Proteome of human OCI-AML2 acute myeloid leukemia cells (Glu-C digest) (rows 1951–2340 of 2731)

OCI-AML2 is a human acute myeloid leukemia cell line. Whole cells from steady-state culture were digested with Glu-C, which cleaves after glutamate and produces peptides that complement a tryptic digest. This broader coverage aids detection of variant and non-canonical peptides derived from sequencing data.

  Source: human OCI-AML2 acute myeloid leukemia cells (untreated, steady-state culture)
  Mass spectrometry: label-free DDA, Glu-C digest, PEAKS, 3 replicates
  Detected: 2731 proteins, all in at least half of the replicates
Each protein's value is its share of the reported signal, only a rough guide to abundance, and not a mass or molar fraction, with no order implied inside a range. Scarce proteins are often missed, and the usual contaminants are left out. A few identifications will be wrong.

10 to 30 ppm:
symbol	protein_id	protein
AAR2	Q9Y312	Protein AAR2 homolog
ACSS2	Q9NR19	Acetyl-coenzyme A synthetase, cytoplasmic
ACTL6A	O96019	Actin-like protein 6A
ACTR1B	P42025	Beta-centractin
AGL	P35573	Glycogen debranching enzyme
AKAP13	Q12802	A-kinase anchor protein 13
ALCAM	Q13740	CD166 antigen
ALG3	Q92685	Dol-P-Man:Man(5)GlcNAc(2)-PP-Dol alpha-1,3-mannosyltransferase
ALG5	Q9Y673	Dolichyl-phosphate beta-glucosyltransferase
ALYREF	Q86V81	THO complex subunit 4
ANKRD28	O15084	Serine/threonine-protein phosphatase 6 regulatory ankyrin repeat subunit A
ANLN	Q9NQW6	Anillin
AP1M1	Q9BXS5	AP-1 complex subunit mu-1
AP3D1	O14617	AP-3 complex subunit delta-1
ARFIP2	P53365	Arfaptin-2
ARHGAP15	Q53QZ3	Rho GTPase-activating protein 15
ARHGAP18	Q8N392	Rho GTPase-activating protein 18
ARHGEF7	Q14155	Rho guanine nucleotide exchange factor 7
ARL3	P36405	ADP-ribosylation factor-like protein 3
ARMT1	Q9H993	Damage-control phosphatase ARMT1
ARNT	P27540	Aryl hydrocarbon receptor nuclear translocator
ASCC3	Q8N3C0	Activating signal cointegrator 1 complex subunit 3
ASPSCR1	Q9BZE9	Tether containing UBX domain for GLUT4
ASXL2	Q76L83	Putative Polycomb group protein ASXL2
ATF7	P17544	Cyclic AMP-dependent transcription factor ATF-7
ATP13A1	Q9HD20	Endoplasmic reticulum transmembrane helix translocase
ATP6V1D	Q9Y5K8	V-type proton ATPase subunit D
BABAM1	Q9NWV8	BRISC and BRCA1-A complex member 1
BAG1	Q99933	BAG family molecular chaperone regulator 1
BAG3	O95817	BAG family molecular chaperone regulator 3
BAP1	Q92560	Ubiquitin carboxyl-terminal hydrolase BAP1
BAX	Q07812	Apoptosis regulator BAX
BCKDHB	P21953	2-oxoisovalerate dehydrogenase subunit beta, mitochondrial
BDH2	Q9BUT1	Dehydrogenase/reductase SDR family member 6
BIRC5	O15392	Baculoviral IAP repeat-containing protein 5
BLVRA	P53004	Biliverdin reductase A
BNIP2	Q12982	BCL2/adenovirus E1B 19 kDa protein-interacting protein 2
BPNT2	Q9NX62	Golgi-resident adenosine 3',5'-bisphosphate 3'-phosphatase
BPTF	Q12830	Nucleosome-remodeling factor subunit BPTF
BRAP	Q7Z569	BRCA1-associated protein
BRCC3	P46736	Lys-63-specific deubiquitinase BRCC36
BRMS1	Q9HCU9	Breast cancer metastasis-suppressor 1
BUB1B	O60566	Mitotic checkpoint serine/threonine-protein kinase BUB1 beta
C16orf54	Q6UWD8	Transmembrane protein C16orf54
CAB39	Q9Y376	Calcium-binding protein 39
CAMK1	Q14012	Calcium/calmodulin-dependent protein kinase type 1
CAPN2	P17655	Calpain-2 catalytic subunit
CARD8	Q9Y2G2	Caspase recruitment domain-containing protein 8
CBLL1	Q75N03	E3 ubiquitin-protein ligase Hakai
CBX5	P45973	Chromobox protein homolog 5
CCDC22	O60826	Coiled-coil domain-containing protein 22
CCM2	Q9BSQ5	Cerebral cavernous malformations 2 protein
CCNA2	P20248	Cyclin-A2
CD63	P08962	CD63 antigen
CD93	Q9NPY3	Complement component C1q receptor
CDC16	Q13042	Cell division cycle protein 16 homolog
CDC20	Q12834	Cell division cycle protein 20 homolog
CEBPG	P53567	CCAAT/enhancer-binding protein gamma
CFAP298	P57076	Cilia- and flagella-associated protein 298
CGAS	Q8N884	Cyclic GMP-AMP synthase
CHD3	Q12873	Chromodomain-helicase-DNA-binding protein 3
CHMP1B	Q7LBR1	Charged multivesicular body protein 1b
CHTOP	Q9Y3Y2	Chromatin target of PRMT1 protein
CIB1	Q99828	Calcium and integrin-binding protein 1
CISD1	Q9NZ45	CDGSH iron-sulfur domain-containing protein 1
CMAS	Q8NFW8	N-acylneuraminate cytidylyltransferase
CMC1	Q7Z7K0	COX assembly mitochondrial protein homolog
CNOT11	Q9UKZ1	CCR4-NOT transcription complex subunit 11
CNOT2	Q9NZN8	CCR4-NOT transcription complex subunit 2
COG6	Q9Y2V7	Conserved oligomeric Golgi complex subunit 6
COPS2	P61201	COP9 signalosome complex subunit 2
COPS3	Q9UNS2	COP9 signalosome complex subunit 3
COPS4	Q9BT78	COP9 signalosome complex subunit 4
COPS8	Q99627	COP9 signalosome complex subunit 8
COQ8A	Q8NI60	Atypical kinase COQ8A, mitochondrial
CORO1B	Q9BR76	Coronin-1B
CPOX	P36551	Oxygen-dependent coproporphyrinogen-III oxidase, mitochondrial
CSNK1A1	P48729	Casein kinase I isoform alpha
CTSB	P07858	Cathepsin B
CUL4A	Q13619	Cullin-4A
CUTA	O60888	Protein CutA
CYB5R4	Q7L1T6	Cytochrome b5 reductase 4
DDRGK1	Q96HY6	DDRGK domain-containing protein 1
DDX20	Q9UHI6	Probable ATP-dependent RNA helicase DDX20
DDX3Y	O15523	ATP-dependent RNA helicase DDX3Y
DHPS	P49366	Deoxyhypusine synthase
DIDO1	Q9BTC0	Death-inducer obliterator 1
DIP2B	Q9P265	Disco-interacting protein 2 homolog B
DLGAP5	Q15398	Disks large-associated protein 5
DNAAF5	Q86Y56	Dynein axonemal assembly factor 5
DNAJC17	Q9NVM6	DnaJ homolog subfamily C member 17
DNAJC21	Q5F1R6	DnaJ homolog subfamily C member 21
DNMBP	Q6XZF7	Dynamin-binding protein
DOCK5	Q9H7D0	Dedicator of cytokinesis protein 5
DOCK7	Q96N67	Dedicator of cytokinesis protein 7
DPF2	Q92785	Zinc finger protein ubi-d4
DPH3	Q96FX2	Diphthamide biosynthesis protein 3
DRAP1	Q14919	Dr1-associated corepressor
DRG2	P55039	Developmentally-regulated GTP-binding protein 2
DSN1	Q9H410	Kinetochore-associated protein DSN1 homolog
DTNBP1	Q96EV8	Dysbindin
DTX3L	Q8TDB6	E3 ubiquitin-protein ligase DTX3L
ECSIT	Q9BQ95	Evolutionarily conserved signaling intermediate in Toll pathway, mitochondrial
EEF1E1	O43324	Eukaryotic translation elongation factor 1 epsilon-1
EEF2K	O00418	Eukaryotic elongation factor 2 kinase
EHMT2	Q96KQ7	Histone-lysine N-methyltransferase EHMT2
EIF2B3	Q9NR50	Translation initiation factor eIF2B subunit gamma
ELOA	Q14241	Elongin-A
EML2	O95834	Echinoderm microtubule-associated protein-like 2
ENO3	P13929	Beta-enolase
ENOPH1	Q9UHY7	Enolase-phosphatase E1
ERCC5	P28715	DNA excision repair protein ERCC-5
ERI1	Q8IV48	3'-5' exoribonuclease 1
ETNK1	Q9HBU6	Ethanolamine kinase 1
ETV6	P41212	Transcription factor ETV6
EXOC7	Q9UPT5	Exocyst complex component 7
EXOSC3	Q9NQT5	Exosome complex component RRP40
EXOSC4	Q9NPD3	Exosome complex component RRP41
F13A1	P00488	Coagulation factor XIII A chain
FAM204A	Q9H8W3	Protein FAM204A
FAM76B	Q5HYJ3	Protein FAM76B
FHL3	Q13643	Four and a half LIM domains protein 3
FKBP15	Q5T1M5	FK506-binding protein 15
FOXO3	O43524	Forkhead box protein O3
FXN	Q16595	Frataxin, mitochondrial
GABARAPL2	P60520	Gamma-aminobutyric acid receptor-associated protein-like 2
GALK2	Q01415	N-acetylgalactosamine kinase
GALNT2	Q10471	Polypeptide N-acetylgalactosaminyltransferase 2
GATB	O75879	Glutamyl-tRNA(Gln) amidotransferase subunit B, mitochondrial
GDI1	P31150	Rab GDP dissociation inhibitor alpha
GEMIN6	Q8WXD5	Gem-associated protein 6
GFUS	Q13630	GDP-L-fucose synthase
GGA1	Q9UJY5	ADP-ribosylation factor-binding protein GGA1
GGH	Q92820	Gamma-glutamyl hydrolase
GHITM	Q9H3K2	Growth hormone-inducible transmembrane protein
GINS4	Q9BRT9	DNA replication complex GINS protein SLD5
GLIPR2	Q9H4G4	Golgi-associated plant pathogenesis-related protein 1
GLUL	P15104	Glutamine synthetase
GMIP	Q9P107	GEM-interacting protein
GMNN	O75496	Geminin
GNAI3	P08754	Guanine nucleotide-binding protein G(i) subunit alpha-3
GNPAT	O15228	Dihydroxyacetone phosphate acyltransferase
GON7	Q9BXV9	EKC/KEOPS complex subunit GON7
GPATCH4	Q5T3I0	G patch domain-containing protein 4
GPD1L	Q8N335	Glycerol-3-phosphate dehydrogenase 1-like protein
GPT2	Q8TD30	Alanine aminotransferase 2
GTF2F1	P35269	General transcription factor IIF subunit 1
H3-3A	P84243	Histone H3.3
HAGH	Q16775	Hydroxyacylglutathione hydrolase, mitochondrial
HARS2	P49590	Histidine--tRNA ligase, mitochondrial
HAUS6	Q7Z4H7	HAUS augmin-like complex subunit 6
HAUS8	Q9BT25	HAUS augmin-like complex subunit 8
HAX1	O00165	HCLS1-associated protein X-1
HCK	P08631	Tyrosine-protein kinase HCK
HELLS	Q9NRZ9	Lymphoid-specific helicase
HNRNPUL1	Q9BUJ2	Heterogeneous nuclear ribonucleoprotein U-like protein 1
HPF1	Q9NWY4	Histone PARylation factor 1
HSF1	Q00613	Heat shock factor protein 1
HSH2D	Q96JZ2	Hematopoietic SH2 domain-containing protein
ICAM2	P13598	Intercellular adhesion molecule 2
IFI35	P80217	Interferon-induced 35 kDa protein
INTS8	Q75QN2	Integrator complex subunit 8
IRAK4	Q9NWZ3	Interleukin-1 receptor-associated kinase 4
IRF8	Q02556	Interferon regulatory factor 8
IRGQ	Q8WZA9	Immunity-related GTPase family Q protein
ITPK1	Q13572	Inositol-tetrakisphosphate 1-kinase
KAT7	O95251	Histone acetyltransferase KAT7
KAT8	Q9H7Z6	Histone acetyltransferase KAT8
KCNE5	Q9UJ90	Potassium voltage-gated channel subfamily E regulatory beta subunit 5
KCTD12	Q96CX2	BTB/POZ domain-containing protein KCTD12
KDM5B	Q9UGL1	Lysine-specific demethylase 5B
KDM5C	P41229	Lysine-specific demethylase 5C
KIF14	Q15058	Kinesin-like protein KIF14
KIF23	Q02241	Kinesin-like protein KIF23
KLC4	Q9NSK0	Kinesin light chain 4
KLF13	Q9Y2Y9	Krueppel-like factor 13
KMT2D	O14686	Histone-lysine N-methyltransferase 2D
KRR1	Q13601	KRR1 small subunit processome component homolog
LAMTOR1	Q6IAA8	Ragulator complex protein LAMTOR1
LCOR	Q96JN0	Ligand-dependent corepressor
LRRC8D	Q7L1W4	Volume-regulated anion channel subunit LRRC8D
LTV1	Q96GA3	Protein LTV1 homolog
LUZP1	Q86V48	Leucine zipper protein 1
LYST	Q99698	Lysosomal-trafficking regulator
LZIC	Q8WZA0	Protein LZIC
MAP3K7	O43318	Mitogen-activated protein kinase kinase kinase 7
MECP2	P51608	Methyl-CpG-binding protein 2
Mgu	P10746	Uroporphyrinogen-III synthase
MINDY2	Q8NBR6	Ubiquitin carboxyl-terminal hydrolase MINDY-2
MINK1	Q8N4C8	Misshapen-like kinase 1
MIPEP	Q99797	Mitochondrial intermediate peptidase
MIX23	Q4VC31	Protein MIX23
MLH1	P40692	DNA mismatch repair protein Mlh1
MLYCD	O95822	Malonyl-CoA decarboxylase, mitochondrial
MMS19	Q96T76	MMS19 nucleotide excision repair protein homolog
MORC3	Q14149	MORC family CW-type zinc finger protein 3
MRFAP1	Q9Y605	MORF4 family-associated protein 1
MRPL13	Q9BYD1	Large ribosomal subunit protein uL13m
MRPL16	Q9NX20	Large ribosomal subunit protein uL16m
MRPL17	Q9NRX2	Large ribosomal subunit protein bL17m
MRPL28	Q13084	Large ribosomal subunit protein bL28m
MRPL39	Q9NYK5	Large ribosomal subunit protein mL39
MRPL41	Q8IXM3	Large ribosomal subunit protein mL41
MRPS12	O15235	Small ribosomal subunit protein uS12m
MRPS16	Q9Y3D3	Small ribosomal subunit protein bS16m
MRPS35	P82673	Small ribosomal subunit protein mS35
MRPS9	P82933	Small ribosomal subunit protein uS9m
MS4A3	Q96HJ5	Membrane-spanning 4-domains subfamily A member 3
MSH6	P52701	DNA mismatch repair protein Msh6
MTAP	Q13126	S-methyl-5'-thioadenosine phosphorylase
MYB	P10242	Transcriptional activator Myb
MYG1	Q9HB07	MYG1 exonuclease
MYH10	P35580	Myosin-10
MYL12A	P19105	Myosin regulatory light chain 12A
NAE1	Q13564	NEDD8-activating enzyme E1 regulatory subunit
NARS2	Q96I59	Asparaginyl-tRNA synthetase
NBAS	A2RRP1	NBAS subunit of NRZ tethering complex
NBN	O60934	Nibrin
NCAPH	Q15003	Condensin complex subunit 2
NCAPH2	Q6IBW4	Condensin-2 complex subunit H2
NCBP3	Q53F19	Nuclear cap-binding protein subunit 3
NCF4	Q15080	Neutrophil cytosol factor 4
NCLN	Q969V3	BOS complex subunit NCLN
NELFA	Q9H3P2	Negative elongation factor A
NELFE	P18615	Negative elongation factor E
NGLY1	Q96IV0	Peptide-N(4)-(N-acetyl-beta-glucosaminyl)asparagine amidase
NIPSNAP1	Q9BPW8	Protein NipSnap homolog 1
NKAP	Q8N5F7	NF-kappa-B-activating protein
NMI	Q13287	N-myc-interactor
NOL11	Q9H8H0	Nucleolar protein 11
NOL8	Q76FK4	Nucleolar protein 8
NUDT9	Q9BW91	ADP-ribose pyrophosphatase, mitochondrial
NUP43	Q8NFH3	Nucleoporin Nup43
NVL	O15381	Nuclear valosin-containing protein-like
NXT2	Q9NPJ8	NTF2-related export protein 2
OGA	O60502	Protein O-GlcNAcase
OPA3	Q9H6K4	Optic atrophy 3 protein
P2RY8	Q86VZ1	S-geranylgeranyl-glutathione receptor P2RY8
PAFAH1B3	Q15102	Platelet-activating factor acetylhydrolase IB subunit alpha1
PARN	O95453	Poly(A)-specific ribonuclease PARN
PBDC1	Q9BVG4	Protein PBDC1
PCCA	P05165	Propionyl-CoA carboxylase alpha chain, mitochondrial
PCCB	P05166	Propionyl-CoA carboxylase beta chain, mitochondrial
PELO	Q9BRX2	Protein pelota homolog
PEPD	P12955	Xaa-Pro dipeptidase
PEX3	P56589	Peroxisomal biogenesis factor 3
PHIP	Q8WWQ0	PH-interacting protein
PI4K2A	Q9BTU6	Phosphatidylinositol 4-kinase type 2-alpha
PIK3CG	P48736	Phosphatidylinositol 4,5-bisphosphate 3-kinase catalytic subunit gamma isoform
PIR	O00625	Pirin
PITRM1	Q5JRX3	Presequence protease, mitochondrial
PLEKHO2	Q8TD55	Pleckstrin homology domain-containing family O member 2
PPIL2	Q13356	RING-type E3 ubiquitin-protein ligase PPIL2
PPM1A	P35813	Protein phosphatase 1A
PPP1R8	Q12972	Nuclear inhibitor of protein phosphatase 1
PPP2R1B	P30154	Serine/threonine-protein phosphatase 2A 65 kDa regulatory subunit A beta isoform
PRKACA	P17612	cAMP-dependent protein kinase catalytic subunit alpha
PRKAR2A	P13861	cAMP-dependent protein kinase type II-alpha regulatory subunit
PRPF4	O43172	U4/U6 small nuclear ribonucleoprotein Prp4
PRPSAP1	Q14558	Phosphoribosyl pyrophosphate synthase-associated protein 1
PRR12	Q9ULL5	Proline-rich protein 12
PSMB1	P20618	Proteasome subunit beta type-1
PUDP	Q08623	Pseudouridine-5'-phosphatase
QNG1	Q5T6V5	Queuosine 5'-phosphate N-glycosylase/hydrolase
RAB11A	P62491	Ras-related protein Rab-11A
RAB11FIP1	Q6WKZ4	Rab11 family-interacting protein 1
RAB18	Q9NP72	Ras-related protein Rab-18
RAB27A	P51159	Ras-related protein Rab-27A
RAB3GAP2	Q9H2M9	Rab3 GTPase-activating protein non-catalytic subunit
RABEPK	Q7Z6M1	Rab9 effector protein with kelch motifs
RANBP9	Q96S59	Ran-binding protein 9
RAP1A	P62834	Ras-related protein Rap-1A
RASGRP2	Q7LDG7	RAS guanyl-releasing protein 2
RELA	Q04206	Transcription factor p65
RFC5	P40937	Replication factor C subunit 5
RFX3	P48380	Transcription factor RFX3
RIDA	P52758	2-iminobutanoate/2-iminopropanoate deaminase
RIOK1	Q9BRS2	Serine/threonine-protein kinase RIO1
RIOX1	Q9H6W3	Ribosomal oxygenase 1
RLF	Q13129	Zinc finger protein Rlf
RNF113A	O15541	E3 ubiquitin-protein ligase RNF113A
RNF187	Q5TA31	E3 ubiquitin-protein ligase RNF187
RNF2	Q99496	E3 ubiquitin-protein ligase RING2
RNF31	Q96EP0	E3 ubiquitin-protein ligase RNF31
RNF5	Q99942	E3 ubiquitin-protein ligase RNF5
RPF1	Q9H9Y2	Ribosome production factor 1
RPIA	P49247	Ribose-5-phosphate isomerase
RPL29	P47914	Large ribosomal subunit protein eL29
RPS16	P62249	Small ribosomal subunit protein uS9
RRM2B	Q7LG56	Ribonucleoside-diphosphate reductase subunit M2 B
RSAD1	Q9HA92	Radical S-adenosyl methionine domain-containing protein 1, mitochondrial
RSRC2	Q7L4I2	Arginine/serine-rich coiled-coil protein 2
RTCA	O00442	RNA 3'-terminal phosphate cyclase
RWDD1	Q9H446	RWD domain-containing protein 1
SAFB	Q15424	Scaffold attachment factor B1
SAMD9	Q5K651	Sterile alpha motif domain-containing protein 9
SAMHD1	Q9Y3Z3	Deoxynucleoside triphosphate triphosphohydrolase SAMHD1
SATB2	Q9UPW6	DNA-binding protein SATB2
SCLY	Q96I15	Selenocysteine lyase
SCPEP1	Q9HB40	Retinoid-inducible serine carboxypeptidase
SDCCAG8	Q86SQ7	Serologically defined colon cancer antigen 8
SEC23B	Q15437	Protein transport protein Sec23B
SEM1	P60896	26S proteasome complex subunit SEM1
SENP3	Q9H4L4	Sentrin-specific protease 3
SERPINB8	P50452	Serpin B8
SIGLEC5	O15389	Sialic acid-binding Ig-like lectin 5
SIGMAR1	Q99720	Sigma non-opioid intracellular receptor 1
SIPA1	Q96FS4	Signal-induced proliferation-associated protein 1
SLC38A5	Q8WUX1	Sodium-coupled neutral amino acid transporter 5
SLC39A6	Q13433	Zinc transporter ZIP6
SLC3A2	P08195	Amino acid transporter heavy chain SLC3A2
SLC7A6	Q92536	Y+L amino acid transporter 2
SLFN11	Q7Z7L1	Schlafen family member 11
SMARCAL1	Q9NZC9	SWI/SNF-related matrix-associated actin-dependent regulator of chromatin subfamily A-like protein 1
SMARCD1	Q96GM5	SWI/SNF-related matrix-associated actin-dependent regulator of chromatin subfamily D member 1
SMC6	Q96SB8	Structural maintenance of chromosomes protein 6
SMG8	Q8ND04	Nonsense-mediated mRNA decay factor SMG8
SMG9	Q9H0W8	Nonsense-mediated mRNA decay factor SMG9
SMU1	Q2TAY7	WD40 repeat-containing protein SMU1
SNX17	Q15036	Sorting nexin-17
SNX6	Q9UNH7	Sorting nexin-6
SPAG7	O75391	Sperm-associated antigen 7
SPEN	Q96T58	Msx2-interacting protein
SPTBN1	Q01082	Spectrin beta chain, non-erythrocytic 1
SPTLC2	O15270	Serine palmitoyltransferase 2
SRA1	Q9HD15	Steroid receptor RNA activator 1
SSU72	Q9NP77	RNA polymerase II subunit A C-terminal domain phosphatase SSU72
STAM	Q92783	Signal transducing adapter molecule 1
STK24	Q9Y6E0	Serine/threonine-protein kinase 24
STK26	Q9P289	Serine/threonine-protein kinase 26
STRBP	Q96SI9	Spermatid perinuclear RNA-binding protein
STX10	O60499	Syntaxin-10
STX6	O43752	Syntaxin-6
SYAP1	Q96A49	Synapse-associated protein 1
TAB1	Q15750	TGF-beta-activated kinase 1 and MAP3K7-binding protein 1
TAP1	Q03518	Antigen peptide transporter 1
TARBP1	Q13395	tRNA (guanosine(18)-2'-O)-methyltransferase TARBP1
TARDBP	Q13148	TAR DNA-binding protein 43
TBCD	Q9BTW9	Tubulin-specific chaperone D
TBL3	Q12788	Transducin beta-like protein 3
TELO2	Q9Y4R8	Telomere length regulation protein TEL2 homolog
TERF2IP	Q9NYB0	Telomeric repeat-binding factor 2-interacting protein 1
TFIP11	Q9UBB9	Tuftelin-interacting protein 11
TFPT	P0C1Z6	TCF3 fusion partner
THEM6	Q8WUY1	Protein THEM6
THOC3	Q96J01	THO complex subunit 3
TIMELESS	Q9UNS1	Protein timeless homolog
TK1	P04183	Thymidine kinase, cytosolic
TMA7	Q9Y2S6	Translation machinery-associated protein 7
TNFRSF10B	O14763	Tumor necrosis factor receptor superfamily member 10B
TNS3	Q68CZ2	Tensin-3
TONSL	Q96HA7	Tonsoku-like protein
TOR4A	Q9NXH8	Torsin-4A
TP53BP2	Q13625	Apoptosis-stimulating of p53 protein 2
TRAF6	Q9Y4K3	TNF receptor-associated factor 6
TRAPPC4	Q9Y296	Trafficking protein particle complex subunit 4
TRIM24	O15164	Transcription intermediary factor 1-alpha
TRIP13	Q15645	Pachytene checkpoint protein 2 homolog
TRMT10A	Q8TBZ6	tRNA methyltransferase 10 homolog A
TRUB1	Q8WWH5	Pseudouridylate synthase TRUB1
UAP1	Q16222	UDP-N-acetylhexosamine pyrophosphorylase
UBAP2	Q5T6F2	Ubiquitin-associated protein 2
UBE3A	Q05086	Ubiquitin-protein ligase E3A
UNC5C	O95185	Netrin receptor UNC5C
UNK	Q9C0B0	RING finger protein unkempt homolog
USP9X	Q93008	Ubiquitin carboxyl-terminal hydrolase 9X
UTP18	Q9Y5J1	U3 small nucleolar RNA-associated protein 18 homolog
UTP23	Q9BRU9	rRNA-processing protein UTP23 homolog
UTP6	Q9NYH9	U3 small nucleolar RNA-associated protein 6 homolog
VAPB	O95292	Vesicle-associated membrane protein-associated protein B/C
VPS26B	Q4G0F5	Vacuolar protein sorting-associated protein 26B
VPS33B	Q9H267	Vacuolar protein sorting-associated protein 33B
VPS37B	Q9H9H4	Vacuolar protein sorting-associated protein 37B
VPS72	Q15906	Vacuolar protein sorting-associated protein 72 homolog
WAC	Q9BTA9	WW domain-containing adapter protein with coiled-coil
WDR74	Q6RFH5	WD repeat-containing protein 74
YAF2	Q8IY57	YY1-associated factor 2
ZC3H14	Q6PJT7	Zinc finger CCCH domain-containing protein 14
ZC3H7A	Q8IWR0	Zinc finger CCCH domain-containing protein 7A
ZC3H7B	Q9UGR2	Zinc finger CCCH domain-containing protein 7B
ZC3H8	Q8N5P1	Zinc finger CCCH domain-containing protein 8
ZC3HAV1	Q7Z2W4	Zinc finger CCCH-type antiviral protein 1
ZDHHC5	Q9C0B5	Palmitoyltransferase ZDHHC5
ZFP91	Q96JP5	E3 ubiquitin-protein ligase ZFP91
ZFYVE19	Q96K21	Abscission/NoCut checkpoint regulator
ZGPAT	Q8N5A5	Zinc finger CCCH-type with G patch domain-containing protein
ZKSCAN8	Q15776	Zinc finger protein with KRAB and SCAN domains 8
ZNF185	O15231	Zinc finger protein 185
ZNF24	P17028	Zinc finger protein 24
ZNRD2	O60232	Protein ZNRD2